Yersinia pestis bamC Outer membrane protein assembly factor BamC [Q0WCK7]

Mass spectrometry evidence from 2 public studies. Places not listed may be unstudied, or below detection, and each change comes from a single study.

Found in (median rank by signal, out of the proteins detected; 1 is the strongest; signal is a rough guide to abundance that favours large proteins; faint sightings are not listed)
  flea proventriculus (Yersinia pestis with Xenopsylla cheopis) [#250 of 1300 (1 study)]
  cultured cells [#290 of 1600 (1 study)]

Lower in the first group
  Yersinia pestis KIM10+ grown in LB broth at 21 °C to mid-exponential phase; hdfR deletion vs wild type, grown at 21 °C: 1.9x (n=5)